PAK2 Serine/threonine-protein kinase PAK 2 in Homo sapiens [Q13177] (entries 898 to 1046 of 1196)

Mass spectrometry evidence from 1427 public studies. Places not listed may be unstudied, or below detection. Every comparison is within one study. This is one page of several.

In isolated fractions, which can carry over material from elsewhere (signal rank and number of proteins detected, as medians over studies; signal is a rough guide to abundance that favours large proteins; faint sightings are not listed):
- nasal epithelial cells, mucus — rank 1100 of 4000 (1 study)
- NBL-S cells, plasma membrane — rank 1200 of 4800 (1 study)
- HEK293T cells, extracellular vesicles — rank 1100 of 4200 (1 study)
- PC-3 cells, membranes — rank 1200 of 4600 (1 study)
- NB-EBC1 cells, plasma membrane — rank 1300 of 5000 (1 study)
- NLF cells, plasma membrane — rank 1300 of 4300 (1 study)
- neuroblastoma xenograft, plasma membrane — rank 1300 of 4300 (1 study)
- SH-SY5Y cells, plasma membrane — rank 1300 of 4600 (1 study)
- NGP cells, plasma membrane — rank 1500 of 5500 (1 study)
- metastatic melanoma tissue, extracellular vesicles — rank 1600 of 6000 (1 study)
- HEK293T cells, microsomes — rank 1900 of 6400 (1 study)

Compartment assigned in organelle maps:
- cytosol — U2OS cells, HEK293 cells, SGBS adipocytes, SGBS preadipocytes, THP-1 cells, iPSC-CMs, CFBE41o- cells, A549 cells
- cytoplasm — MRC-5 cells, fibroblasts

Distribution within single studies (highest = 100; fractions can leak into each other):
- haematopoietic and lymphoid cancer cell lines 100, autonomic ganglia cancer cell lines 45, kidney cancer cell lines 41, breast cancer cell lines 41, down to biliary tract cancer cell lines 22
- PC-3 cells 100, ABC-1 cells 41, RERF-LC-KJ cells 4
- T47D cells 100, MCF7 cells 55, MDA-MB-157 cells 52, HCC1419 cells 47, down to SUM149PT cells 39
- MDA-MB-453 cells 100, HCC1937 cells 86, MDA-MB-231 cells 73, BT-549 cells 71, down to MDA-MB-468 cells 44
- cortical neurons 100, neural progenitor cells 72, induced pluripotent stem cells 16
- Kupffer cells 100, liver sinusoidal endothelial cells 69, hepatic stellate cells 43, hepatocytes 25
- HT-29 cells 100, RKO cells 73, induced pluripotent stem cells 46
- Caki-1 cells 100, Caki-2 cells 85, ACHN cells 65, A-498 cells 61, down to ECRF24 cells 46
- T47D cells 100, HCC1937 cells 62, MCF7 cells 38, MDA-MB-415 cells 20, down to BT-20 cells 18
- OCI-AML2 cells 100, MV4-11 cells 77, SIG-M5 cells 74, MM6 cells 71, down to SD-1 cells 37
- COR-L24 cells 100, KYSE-270 cells 50, TT cells 47, SU.86.86 cells 43
- HUVEC 100, iPSC-derived endothelial cells 93, induced pluripotent stem cells 25
- fractions of trophectoderm stem cells: extracellular vesicles 100, whole 95, nanovesicles 22
- Jurkat cells 100, CAL-33 cells 74, SK-N-AS cells 62, HEK293T cells 24
- RPE1 cells 100, HCT116 cells 73, U2OS cells 56, HEK293T cells 39
- NCI-H1975 cells 100, MCF7 cells 97, Jurkat cells 97, A431 cells 89, down to NCI-H2030 cells 39
- NCI-H1975 cells culture medium 100, NCI-H23 cells culture medium 86, NCI-H1437 cells culture medium 43
- PANC-1 cells 100, PANC-1 and stellate cell co-culture 74, pancreatic stellate cells 34
- PANC-1 cells 100, PANC-1 and stellate cell co-culture 93, pancreatic stellate cells 50
- fractions of neural stem cells: cytosol 100, whole 92, nucleus 23
- NOMO-1 cells 100, MOLM-16 cells 62, K562 cells 43
- MDA-MB-231 cells 100, BT-549 cells 69, MCF10A cells 39

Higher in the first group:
- Crohn's disease affected area vs control, in ascending colon biopsies from pediatric patients: 1.9× (n=32)
- triple-negative breast tumor vs matched adjacent non-tumor tissue, in surgically resected breast tissue from patients with triple-negative breast cancer: 1.5× (n=9)
- BT-549 triple-negative breast cancer cells vs non-tumorigenic MCF-10A cells, in human BT-549 breast cancer cells vs human MCF-10A breast epithelial cells: 1.8× (n=9)
- SARS-CoV-2 infection (24 h) vs mock, in human Calu-3 cells: 1.6× (n=3)
- hESC-macrophage engraftment vs no macrophages, day 3, in engineered cardiac microtissues from human embryonic stem cell-derived cardiomyocytes and fibroblasts: 1.7× (n=7)
- day 43 vs day 0 of differentiation, in human cerebral organoids derived from stem cells: 1.4× (n=4)
- day 70 vs day 0 of differentiation, in human cerebral organoids derived from stem cells: 1.5× (n=4)
- day 120 vs day 0 of differentiation, in human cerebral organoids derived from stem cells: 1.4× (n=4)
- cortical organoids (IDMA medium) vs undifferentiated iPSCs, in 10-week cortical organoids differentiated from human induced pluripotent stem cells vs human induced pluripotent stem cells (UCLiOO017-A-1 line): 3.6× (n=3)
- neoplastic parenchyma vs histologically healthy acinar parenchyma, in microdissected parenchymal regions of pancreas from pancreatic ductal adenocarcinoma patients: 1.7× (n=9)
- hydrocortisone (2.75 µM, 48 h) vs vehicle, in human H1944 lung adenocarcinoma cells grown after hormone deprivation: 1.7× (n=3)
- CSC-enriched spheroids in serum-free 3D culture vs adherent parental cells in serum-containing medium, in human HCT116 colorectal cancer cells: 1.8× (n=3)
- ATP5MG-tFT vs ILE-Deg-tFT expression, in human HEK293 Flp-In T-REx cells: 1.7× (n=4)
- Ngn2-induced neurons (18 days) vs hiPSCs, in human hiPSC-derived Ngn2-induced neurons vs human hiPSCs: 2.7× (n=2)
- day 8 vs day 0 of neuronal differentiation, in H9 human embryonic stem cells differentiating into induced neurons by NGN2 induction: 1.4× (n=2)
- day 10 vs day 0 of neuronal differentiation, in H9 human embryonic stem cells differentiating into induced neurons by NGN2 induction: 1.4× (n=2)
- day 12 vs day 0 of neuronal differentiation, in H9 human embryonic stem cells differentiating into induced neurons by NGN2 induction: 1.3× (n=2)
- 9 days of differentiation vs undifferentiated iPSCs, in human iPSC-derived NGN2-induced glial-free excitatory neurons (igNeurons) differentiated from iPSCs: 3.1× (n=3)
- day 40 neurons vs undifferentiated iPSCs, in human iPSC-derived NGN2-induced glial-free excitatory neurons (igNeurons) differentiated from iPSCs: 1.9× (n=3)
- day 7 of neuronal induction vs undifferentiated iPSCs, in human iPSC-derived cells carrying doxycycline-inducible NGN2, cultured feeder-free: 2.6× (n=3)
- day 14 of neuronal induction vs undifferentiated iPSCs, in human iPSC-derived cells carrying doxycycline-inducible NGN2, cultured feeder-free: 2.5× (n=3)
- Crohn's disease vs healthy control, in intestinal biopsies (ileum or colon) from newly diagnosed, treatment-naive patients and healthy controls: 2× (n=67)
- iPSC-derived endothelial cells (day 21) vs undifferentiated iPSCs, in human iPSC-derived endothelial cells vs human induced pluripotent stem cells: 3× (n=3)
- day 7 of neuronal differentiation vs undifferentiated iPSCs, in human KOLF2.1J iPSCs differentiated into neurons in culture: 2.5× (n=5)
- day 10 of neuronal differentiation vs undifferentiated iPSCs, in human KOLF2.1J iPSCs differentiated into neurons in culture: 3.6× (n=5)
- day 14 of neuronal differentiation vs undifferentiated iPSCs, in human KOLF2.1J iPSCs differentiated into neurons in culture: 3.5× (n=5)
- day 21 of neuronal differentiation vs undifferentiated iPSCs, in human KOLF2.1J iPSCs differentiated into neurons in culture: 2.8× (n=5)
- day 28 of neuronal differentiation vs undifferentiated iPSCs, in human KOLF2.1J iPSCs differentiated into neurons in culture: 2.8× (n=5)
- basal-out suspension culture vs Matrigel culture, both in differentiation medium for 6 days, in human jejunal enteroids derived from adult stem cells: 1.5× (n=4)
- apical-out suspension culture vs Matrigel culture, both in differentiation medium for 6 days, in human jejunal enteroids derived from adult stem cells: 1.7× (n=4)
- ATP6V1E1 knockdown vs non-targeting control, in lysosomes isolated by Lyso-IP from human K562 CRISPRi cells (total lysosomal extract): 1.8× (n=3)
- 10-fold excess cysteine vs complete medium (24 h), in human K562 cells: 1.6× (n=4)
- lymphocyte-rich hepatocellular carcinoma vs adjacent normal tissue, in formalin-fixed paraffin-embedded liver tissue from patients with hepatocellular carcinoma: 2.1× (n=13)
- squamous cell carcinoma vs adenocarcinoma, in early-stage non-small cell lung cancer tumours: 1.3× (n=32)
- tamoxifen-resistant (TAMR) vs parental, both serum-starved and unstimulated, in human MCF7 breast cancer cells: 1.8× (n=3)
- MDA-MB-231 triple-negative breast cancer cells vs non-tumorigenic MCF-10A cells, in human MDA-MB-231 breast cancer cells vs human MCF-10A breast epithelial cells: 2.6× (n=9)
- neural progenitor cells vs pluripotent stem cells, in neural progenitor cells differentiated from human induced pluripotent stem cells vs human induced pluripotent stem cells: 4.3× (n=6)
- 3D neurosphere culture vs 2D monolayer culture, in iPSC-derived neural stem cells from human donors: 1.3× (n=5)
- day 21 neural stem cells vs day 0 iPSCs, in 3D neural stem cell spheroids derived from human SBAD2 iPSCs by neural induction vs human SBAD2 induced pluripotent stem cells: 2.3× (n=5)
- pancreatoblastoma vs normal, in formalin-fixed paraffin-embedded pancreas tissue from people: 1.7× (n=9)
- pancreatic ductal adenocarcinoma vs normal, in formalin-fixed paraffin-embedded pancreas tissue from people: 1.8× (n=9)
- 8 days vs 0 min of differentiation, in human pluripotent stem cells differentiating into cerebral organoids: 1.5× (n=4)
- early-onset Alzheimer's disease vs age-matched cognitively unimpaired younger controls, in post-mortem middle temporal lobe grey matter from human donors: 1.5× (n=11)
- TNF plus cycloheximide (4 h) vs before treatment, in culture supernatant of human THP-1 cells: 30× (n=4)
- TNF plus cycloheximide (24 h) vs before treatment, in culture supernatant of human THP-1 cells: 9.8× (n=4)

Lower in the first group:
- ARDS vs healthy control, in sorted CD14++CD16- classical blood monocytes of adults: 1.8× (n=4)
- adipogenic differentiation (14 days) vs undifferentiated, in human bone marrow-derived mesenchymal stromal cells expanded in culture: 2.7× (n=5)
- FBL knockdown vs scrambled control, 48 h, in cultured human cells: 1.6× (n=3)
- FBL knockdown vs scrambled control, 96 h, in cultured human cells: 1.9× (n=3)
- 60 days of differentiation vs undifferentiated stem cells, in human neocortex-derived neuroepithelial stem cell cultures: 1.7× (n=3)
- 120 days of differentiation vs undifferentiated stem cells, in human neocortex-derived neuroepithelial stem cell cultures: 1.9× (n=2)
- V8 protease (24 h) vs vehicle control, in culture medium of human HaCaT keratinocytes: 2.8× (n=5)
- cysteine-free medium vs complete medium (24 h), in human HEK293T cells: 1.6× (n=4)
- CD44 siRNA knockdown vs control, in human Hs578T breast cancer cells: 1.4× (n=3)
- day 7 vs day 0 of differentiation, in human imBMEP-A immortalized bone marrow erythroid progenitor cells: 1.7× (n=8)
- JC polyomavirus infection (day 28) vs mock infection, in small extracellular vesicles from the supernatant of human iPSC-derived astrocytes: 1.5× (n=4)
- day 7 of differentiation vs day 0 iPSCs, in human Ff-I01 iPSCs differentiated into hepatocyte-like cells in 2D culture: 1.7× (n=3)
- day 9 of differentiation vs day 0 iPSCs, in human Ff-I01 iPSCs differentiated into hepatocyte-like cells in 2D culture: 1.6× (n=3)
- day 11 of differentiation vs day 0 iPSCs, in human Ff-I01 iPSCs differentiated into hepatocyte-like cells in 2D culture: 1.7× (n=3)
- day 13 of differentiation vs day 0 iPSCs, in human Ff-I01 iPSCs differentiated into hepatocyte-like cells in 2D culture: 1.6× (n=3)
- day 17 of differentiation vs day 0 iPSCs, in human Ff-I01 iPSCs differentiated into hepatocyte-like cells in 2D culture: 2.5× (n=2)
- chronic BRAF-inhibitor resistant vs parental, both DMSO-treated, in human K029A melanoma cells: 1.5× (n=3)
- differentiation day 4 (96 h) vs proliferating myoblasts (day -1), in immortalized human KM155C25 skeletal muscle satellite cells: 1.3× (n=3)
- LNCaP prostate cancer cells vs benign RWPE-1 cells, both in MEM, in human LNCaP prostate cancer cells vs human RWPE-1 benign prostate epithelial cells: 1.6× (n=3)
- formalin-fixed paraffin-embedded vs fresh frozen preservation, in WHO grade I meningioma tumour tissue from patients: 1.8× (n=8)
- 5 uM brequinar (24 h) vs DMSO, in human PaTu-8902 pancreatic cancer cells: 1.3× (n=3)
- 500 nM brequinar (7 days) vs DMSO, in human PaTu-8902 pancreatic cancer cells: 1.6× (n=3)
- ST8Sia2 siRNA silencing vs transfection reagent alone, both infected with T. cruzi, in human SH-SY5Y neuroblastoma cells infected with Trypanosoma cruzi: 2.9× (n=3)
- retinoic acid in 10% FBS for 6 days vs undifferentiated, in human SH-SY5Y neuroblastoma cells: 1.5× (n=3)
- FB23-2 (8 µM, 24 h) vs DMSO, in patient-derived SU-DIPGXIII diffuse midline glioma cells: 1.8× (n=3)
- chronic vs acute stimulation at day 6, in in vitro stimulated primary human T cells: 1.6× (n=3)
- chronic vs acute stimulation at day 8, in in vitro stimulated primary human T cells: 2× (n=3)
- 2-bromopalmitate vs DMSO vehicle, in PMA-differentiated human THP-1 macrophages stimulated with LPS and IFNγ for 3 h: 1.6× (n=3)
- TA shRNA knockdown vs no knockdown, both with doxycycline for 9 days, in human WaGa Merkel cell carcinoma cells: 1.6× (n=3)

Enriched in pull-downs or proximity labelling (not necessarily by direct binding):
- CAR-BirA BioID vs control construct, in streptavidin pull-downs from human 16HBE bronchial epithelial cells: 230× (n=4)
- anti-PP4C vs IgG, control shRNA, in immunoprecipitates from human 59M ovarian cancer cells: quantified only in ctrl PP4C IP (n=3)
- TurboID-KCNK3 pull-down vs YFP or empty-vector control, in streptavidin pull-downs of biotinylated proteins from human cells expressing TurboID constructs: 7.5× (n=4)
- biotin labeling vs no biotin, both after bafilomycin A1 pretreatment, in streptavidin pull-downs from human cells expressing miniTurbo-OPTN-GFP: 28× (n=4)
- wild-type (0 h) CK1α pull-down vs CK1α knockout, in anti-CK1α immunoprecipitates from human cultured cells: 2.1× (n=4)
- wild-type (2 h) CK1α pull-down vs CK1α knockout, in anti-CK1α immunoprecipitates from human cultured cells: 2× (n=4)
- TurboID-PARP7 pull-down vs parental cells without TurboID, in streptavidin pull-downs of biotinylated proteins from human HAP1 cells: 9.2× (n=3)
- RNPS1 C-terminal deletion-TurboID vs NLS-TurboID control, in streptavidin pull-downs of biotinylated proteins from human HEK293 Flp-In T-REx cells expressing FLAG-TurboID constructs: 2.6× (n=4)
- RNPS1 RRM-TurboID vs NLS-TurboID control, in streptavidin pull-downs of biotinylated proteins from human HEK293 Flp-In T-REx cells expressing FLAG-TurboID constructs: 2.1× (n=4)
- TurboID-CFTR WT pull-down vs non-transfected cells, in streptavidin pull-downs of biotinylated proteins from human HEK293 cells: 10× (n=4)
- 10 µM P4:30 probe vs DMSO without probe, in streptavidin pull-downs of probe-labeled proteins from HEK293 cell lysate: 2.4× (n=4, technical repeats)
- TurboID-SCAPER pull-down vs untagged cells, both with combretastatin A4, in streptavidin pull-downs of biotinylated proteins from human Flp-In T-REx HEK293 cells: 6.1× (n=2)
- BioID2-RPA3 pull-down vs parental cells without bait, untreated, in streptavidin pull-downs of biotinylated proteins from human HEK293 Flp-In T-REx cells: quantified only in RPA3 untreated (n=3)
- HA-miniTurboID-DPP9 pull-down vs DPP9 knockout cells without bait, in streptavidin pull-downs of biotinylated proteins from human HEK293 DPP9 knockout Flp-In T-REx cells: quantified only in mTB-DPP9 bait (n=3)
- HA-miniTurboID-DPP9 S730A pull-down vs cells without bait, both with thapsigargin, in streptavidin pull-downs of biotinylated proteins from human HEK293 DPP9 knockout Flp-In T-REx cells: 25× (n=2)
- K57A-Rlig1 pull-down vs bead control, menadione-treated cells, in pull-downs with recombinant K57A-Rlig1 from lysates of human HEK293 Rlig1-knockout cells vs pull-downs with beads alone from lysates of human HEK293 Rlig1-knockout cells: 190× (n=3)
- anti-TOMM20 antibody vs control IgG, in antibody-guided proximity-labeling pull-downs from human HEK293T cells: 4.9× (n=3)
- miniTurbo-CSNK1G1 (30 min biotin) vs miniTurbo-V5 alone (60 min biotin), in streptavidin pull-downs from human HEK293T cells: quantified only in CK1γ1 bait (n=3)
- XO44 probe pull-down vs no-probe control, in XO44 probe pull-downs from human HEK293T cells: 3.9× (n=2)
- PXN N-terminal proteoform pull-down vs eDHFR control, in Virotrap particle anti-FLAG pull-downs from human HEK293T cells: quantified only in PXN proteoform (n=3)
- split TurboID tau repeat domain proximity labeling vs mock transfection, in streptavidin pull-downs of biotinylated proteins from human HEK293T cells: quantified only in split TurboID TauRD (n=6)
- Kv1.3-TurboID fusion pull-down vs non-TurboID control pull-down, in streptavidin pull-downs of biotinylated proteins from human Jurkat T cells: 130× (n=3)
- UltraID-MALT1 wild type vs UltraID-P2A-MALT1 control, in streptavidin pull-downs of biotin-labelled proteins from MALT1-knockout Jurkat cells reconstituted with UltraID constructs: 5.3× (n=3)
- ERα pull-down vs IgG, both DMSO-treated, in RIME pull-downs from human MCF-7 cells: 5× (n=4)
- ERα pull-down vs IgG, both dTRIM24-treated, in RIME pull-downs from human MCF-7 cells: 5.4× (n=4)
- anti-ER pull-down vs rabbit IgG, both DMSO-treated, in RIME pull-downs from human MCF7 cells: 4.7× (n=4)
- anti-ER pull-down vs rabbit IgG, both Nutlin-treated, in RIME pull-downs from human MCF7 cells: 3.6× (n=4)
- XO44 probe vs DMSO without probe, in streptavidin pull-downs from human MV4-11 cells: 69× (n=2)
- XO44 probe vs no-probe vehicle, in XO44 probe pull-downs from human MV4-11 cells: 16× (n=2)
- XO44 probe vs no probe, in XO44 probe pull-downs from human MV4-11 cells: 21× (n=2)
- 1 µM XO44 probe vs no probe (DMSO only), in XO44 probe pull-downs from human MV4-11 cells: 27× (n=2)
- BirA-KINDLIN3 vs wild type, both with biotin, in streptavidin pull-downs from human NB4 promyelocytic leukemia cells differentiated with ATRA for 7 days: quantified only in BirA-KINDLIN3 + biotin (n=3)
- XO44 probe vs DMSO without probe, in streptavidin pull-downs from human RPE1 cells: 220× (n=2)
- TurboID-CSN5 with biotin vs without biotin, in streptavidin pull-downs from human RPMI8226 cells expressing TurboID-CSN5: 2.1× (n=3)

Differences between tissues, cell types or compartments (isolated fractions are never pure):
- density fraction 4 (endo-lysosomal-enriched EVs) vs fraction 1 (plasma membrane-enriched EVs), in extracellular vesicles isolated by density gradient from postmortem brain tissue of individuals with Alzheimer's disease: 1.9× lower (n=8)
- density fraction 7 (mitochondria-enriched EVs) vs fraction 4 (endo-lysosomal-enriched EVs), in extracellular vesicles isolated by density gradient from postmortem brain tissue of individuals with Alzheimer's disease: 1.6× lower (n=8)
- density fraction 8 vs fraction 1, in extracellular vesicles isolated by density gradient from postmortem brain tissue of individuals with Alzheimer's disease: 8.5× lower (n=5)
- nucleus vs cytosol, resting cells, in Homo sapiens CD4+ T cells: 4.6× lower (n=3)
- membrane/organelle fraction vs cytosol, resting cells, in Homo sapiens CD4+ T cells: 3.4× lower (n=3)
- isolated cerebral vessels vs bulk cortical tissue, in cortical brain tissue of healthy adult humans: 4.2× lower (n=4)